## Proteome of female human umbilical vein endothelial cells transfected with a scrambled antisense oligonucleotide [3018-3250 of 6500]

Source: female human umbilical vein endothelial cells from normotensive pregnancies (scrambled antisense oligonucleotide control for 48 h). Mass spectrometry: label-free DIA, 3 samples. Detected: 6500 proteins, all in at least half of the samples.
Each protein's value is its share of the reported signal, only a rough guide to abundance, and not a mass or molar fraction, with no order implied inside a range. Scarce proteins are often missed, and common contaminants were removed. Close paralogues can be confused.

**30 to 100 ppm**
AP2-associated protein kinase 1 (AAK1); Activator of basal transcription 1 (ABT1); Disintegrin and metalloproteinase domain-containing protein 9 (ADAM9); A disintegrin and metalloproteinase with thrombospondin motifs 4 (ADAMTS4); Actin filament-associated protein 1-like 1 (AFAP1L1); ATPase family gene 2 protein homolog B (AFG2B); Protein argonaute-2 (AGO2); Dolichyl-phosphate beta-glucosyltransferase (ALG5); Serine/threonine-protein phosphatase 6 regulatory ankyrin repeat subunit A (ANKRD28); AP-3 complex subunit sigma-1 (AP3S1); DNA dC->dU-editing enzyme APOBEC-3C (APOBEC3C); Armadillo repeat-containing protein 1 (ARMC1); ATP synthase F(0) complex subunit j, mitochondrial (ATP5MJ).
V-type proton ATPase subunit D (ATP6V1D); Beta-1,4-galactosyltransferase 1 (B4GALT1); BAG family molecular chaperone regulator 2 (BAG2); Tyrosine-protein kinase BAZ1B (BAZ1B); Branched-chain alpha-ketoacid dehydrogenase kinase (BCKDK); Bcl-2-like protein 13 (BCL2L13); Dehydrogenase/reductase SDR family member 6 (BDH2); Beclin-1 (BECN1); Biglycan (BGN); Cytoplasmic tyrosine-protein kinase BMX (BMX); Complement C4-A (C4A); CDK2-associated and cullin domain-containing protein 1 (CACUL1); Caspase-10 (CASP10).
Caspase-8 (CASP8); Cystathionine beta-synthase (CBS); G2/mitotic-specific cyclin-B2 (CCNB2); Cyclin-Y (CCNY); Membrane cofactor protein (CD46); CDP-diacylglycerol--inositol 3-phosphatidyltransferase (CDIPT); Cyclin-dependent kinase 4 (CDK4); Cyclin-dependent kinase 9 (CDK9); Cilia- and flagella-associated protein 20 (CFAP20); Charged multivesicular body protein 1b (CHMP1B); Cytosolic iron-sulfur assembly component 2A (CIAO2A); CDGSH iron-sulfur domain-containing protein 2 (CISD2); Contactin-associated protein 1 (CNTNAP1).
Conserved oligomeric Golgi complex subunit 8 (COG8); Carnitine O-palmitoyltransferase 2, mitochondrial (CPT2); Carnitine O-acetyltransferase (CRAT); Casein kinase I isoform gamma-3 (CSNK1G3); CTTNBP2 N-terminal-like protein (CTTNBP2NL); Cytoplasmic tRNA 2-thiolation protein 2 (CTU2); Lariat debranching enzyme (DBR1); Probable ATP-dependent RNA helicase DDX41 (DDX41); Density-regulated protein (DENR); Deoxyhypusine synthase (DHPS); Pre-mRNA-splicing factor ATP-dependent RNA helicase DHX16 (DHX16); ATP-dependent RNA helicase DHX8 (DHX8); Dynein axonemal assembly factor 10 (DNAAF10).
DnaJ homolog subfamily B member 12 (DNAJB12); DnaJ homolog subfamily B member 14 (DNAJB14); DnaJ homolog subfamily C member 2 (DNAJC2); Protein dpy-30 homolog (DPY30); ER degradation-enhancing alpha-mannosidase-like protein 3 (EDEM3); Selenocysteine-specific elongation factor (EEFSEC); Eukaryotic translation initiation factor 4E-binding protein 1 (EIF4EBP1); ER membrane protein complex subunit 2 (EMC2); Endonuclease domain-containing 1 protein (ENDOD1); Erbin (ERBIN); Exosome complex component RRP41 (EXOSC4); Exostosin-like 2 (EXTL2); F-BAR and double SH3 domains protein 2 (FCHSD2).
Ferrochelatase, mitochondrial (FECH); FHF complex subunit HOOK interacting protein 2A (FHIP2A); Four and a half LIM domains protein 3 (FHL3); FK506-binding protein 15 (FKBP15); Fragile X messenger ribonucleoprotein 1 (FMR1); Alpha-(1,6)-fucosyltransferase (FUT8); Gem-associated protein 6 (GEMIN6); GTPase IMAP family member 8 (GIMAP8); Glutaredoxin-related protein 5, mitochondrial (GLRX5); Cytokine-like nuclear factor N-PAC (GLYR1); GMP reductase 1 (GMPR); Golgi SNAP receptor complex member 1 (GOSR1); G-patch domain and KOW motifs-containing protein (GPKOW).
Gasdermin-E (GSDME); GTP-binding protein 10 (GTPBP10); Huntingtin-interacting protein 1 (HIP1); Hydroxymethylglutaryl-CoA synthase, cytoplasmic (HMGCS1); Hyccin (HYCC1); Isoamyl acetate-hydrolyzing esterase 1 homolog (IAH1); Intraflagellar transport protein 27 homolog (IFT27); Integrin-linked kinase-associated serine/threonine phosphatase 2C (ILKAP); Inositol polyphosphate 5-phosphatase K (INPP5K); Integrator complex subunit 11 (INTS11); Isochorismatase domain-containing protein 2 (ISOC2); Integrin beta-3 (ITGB3); Protein ITPRID2 (ITPRID2).
Protein IWS1 homolog (IWS1); Transcription factor Jun (JUN); KIF-binding protein (KIFBP); Leucine carboxyl methyltransferase 1 (LCMT1); Lipopolysaccharide-responsive and beige-like anchor protein (LRBA); Protein LSM14 homolog A (LSM14A); E3 ubiquitin-protein ligase listerin (LTN1); Leucine zipper protein 1 (LUZP1); Lymphocyte antigen 75 (LY75); Alpha-mannosidase 2C1 (MAN2C1); Beta-mannosidase (MANBA); Dual specificity mitogen-activated protein kinase kinase 3 (MAP2K3); Mapk-regulated corepressor-interacting protein 1 (MCRIP1).
Mediator of RNA polymerase II transcription subunit 23 (MED23); LRP chaperone MESD (MESD); Alpha-1,3-mannosyl-glycoprotein 2-beta-N-acetylglucosaminyltransferase (MGAT1); Transport and Golgi organization protein 1 homolog (MIA3); [F-actin]-monooxygenase MICAL2 (MICAL2); [F-actin]-monooxygenase MICAL3 (MICAL3); MICAL-like protein 2 (MICALL2); Protein MIX23 (MIX23); 72 kDa type IV collagenase (MMP2); Multiple myeloma tumor-associated protein 2 (MMTAG2); 55 kDa erythrocyte membrane protein (MPP1); Large ribosomal subunit protein uL1m (MRPL1); Large ribosomal subunit protein uL16m (MRPL16).
Large ribosomal subunit protein bL28m (MRPL28); Large ribosomal subunit protein mL46 (MRPL46); Large ribosomal subunit protein mL51 (MRPL51); Large ribosomal subunit protein mL55 (MRPL55); Small ribosomal subunit protein uS14m (MRPS14); Small ribosomal subunit protein uS2m (MRPS2); Phosphatidylinositol-3-phosphate phosphatase MTMR1 (MTMR1); Nibrin (NBN); Nuclear receptor coactivator 5 (NCOA5); Serine/threonine-protein kinase Nek9 (NEK9); Negative elongation factor A (NELFA); Peptide-N(4)-(N-acetyl-beta-glucosaminyl)asparagine amidase (NGLY1); Nucleolar protein 9 (NOP9).
U8 snoRNA-decapping enzyme (NUDT16); Acyl-coenzyme A diphosphatase NUDT19 (NUDT19); Diphosphoinositol polyphosphate phosphohydrolase 1 (NUDT3); Nucleoporin NUP188 (NUP188); Nuclear pore complex protein Nup85 (NUP85); OCIA domain-containing protein 2 (OCIAD2); Deubiquitinase OTUD6B (OTUD6B); Esterase OVCA2 (OVCA2); Mitochondrial inner membrane protein OXA1L (OXA1L); Prolyl 4-hydroxylase subunit alpha-2 (P4HA2); Palladin (PALLD); 4'-phosphopantetheine phosphatase (PANK4); Poly(A) polymerase alpha (PAPOLA).
Alpha-parvin (PARVA); Beta-parvin (PARVB); Programmed cell death protein 4 (PDCD4); Prefoldin subunit 4 (PFDN4); PHD finger protein 23 (PHF23); PHD finger-like domain-containing protein 5A (PHF5A); PHD finger protein 6 (PHF6); Pleckstrin homology-like domain family B member 1 (PHLDB1); Phosphatidylinositol 3-kinase regulatory subunit alpha (PIK3R1); DNA-directed RNA polymerase I subunit RPA2 (POLR1B); DNA-directed RNA polymerase I subunit RPA43 (POLR1F); Peptidyl-prolyl cis-trans isomerase-like 4 (PPIL4); Prolyl endopeptidase-like (PREPL).
5'-AMP-activated protein kinase subunit gamma-1 (PRKAG1); Protein kinase C eta type (PRKCH); Proteasome subunit beta type-10 (PSMB10); Proteasome assembly chaperone 2 (PSMG2); Pseudouridylate synthase 1 homolog (PUS1); Glutaminyl-peptide cyclotransferase-like protein (QPCTL); Ras-related protein Rab-43 (RAB43); Geranylgeranyl transferase type-2 subunit alpha (RABGGTA); Ras-associated and pleckstrin homology domains-containing protein 1 (RAPH1); Ras GTPase-activating protein 1 (RASA1); RNA binding protein fox-1 homolog 2 (RBFOX2); Splicing factor 45 (RBM17); RNA-binding protein 6 (RBM6).
Recombining binding protein suppressor of hairless (RBPJ); Oligoribonuclease, mitochondrial (REXO2); Rho-associated protein kinase 1 (ROCK1); Ribosomal protein S6 kinase alpha-4 (RPS6KA4); Ribosomal RNA processing protein 1 homolog B (RRP1B); Remodeling and spacing factor 1 (RSF1); RNA polymerase-associated protein RTF1 homolog (RTF1); RUN and FYVE domain-containing protein 1 (RUFY1); Sphingosine 1-phosphate receptor 1 (S1PR1); Protein Smaug homolog 1 (SAMD4A); Stromal cell-derived factor 2 (SDF2); Protein sel-1 homolog 1 (SEL1L); Histone-lysine N-methyltransferase SETD7 (SETD7).
SHC-transforming protein 1 (SHC1); Protein Shroom2 (SHROOM2); Signal-induced proliferation-associated protein 1 (SIPA1); NAD-dependent protein deacylase sirtuin-5, mitochondrial (SIRT5); Solute carrier family 12 member 2 (SLC12A2); Monocarboxylate transporter 1 (SLC16A1); Zinc transporter 7 (SLC30A7); Kanadaptin (SLC4A1AP); Mothers against decapentaplegic homolog 4 (SMAD4); Protein-lysine N-trimethyltransferase SMYD5 (SMYD5); C-Jun-amino-terminal kinase-interacting protein 4 (SPAG9); Spindlin-1 (SPIN1); Stromal interaction molecule 1 (STIM1).
Striatin (STRN); Syntaxin-3 (STX3); Syntaxin-4 (STX4); ATP-dependent RNA helicase SUPV3L1, mitochondrial (SUPV3L1); Phosphatidate cytidylyltransferase, mitochondrial (TAMM41); Angiopoietin-1 receptor (TEK); THO complex subunit 1 (THOC1); Thymocyte nuclear protein 1 (THYN1); Cytotoxic granule associated RNA binding protein TIA1 (TIA1); DNA topoisomerase 2-alpha (TOP2A); Trafficking protein particle complex subunit 12 (TRAPPC12); TRIO and F-actin-binding protein (TRIOBP); Thyroid receptor-interacting protein 6 (TRIP6).
Telomerase RNA component interacting RNase (TRIR); Pre-rRNA-processing protein TSR2 homolog (TSR2); Tetratricopeptide repeat protein 38 (TTC38); Tetratricopeptide repeat protein 4 (TTC4); Protein tweety homolog 3 (TTYH3); Thioredoxin-interacting protein (TXNIP); Thymidine phosphorylase (TYMP); Ubiquitin-conjugating enzyme E2 A (UBE2A); Ubiquitin-protein ligase E3A (UBE3A); UDP-glucose:glycoprotein glucosyltransferase 2 (UGGT2); Cytochrome b-c1 complex subunit 7 (UQCRB); Ubiquitin carboxyl-terminal hydrolase 8 (USP8); Vacuolar protein sorting-associated protein 26C (VPS26C).
Vacuolar protein sorting-associated protein 33B (VPS33B); WASH complex subunit 3 (WASHC3); tRNA (guanine-N(7)-)-methyltransferase non-catalytic subunit WDR4 (WDR4); Protein wntless homolog (WLS); DNA repair protein XRCC4 (XRCC4); Protein YIF1A (YIF1A); Threonylcarbamoyl-AMP synthase (YRDC); YTH domain-containing family protein 3 (YTHDF3); Zinc finger CCCH domain-containing protein 7B (ZC3H7B); Zinc finger protein 185 (ZNF185); Zinc finger SWIM domain-containing protein 8 (ZSWIM8); Protein zwilch homolog (ZWILCH).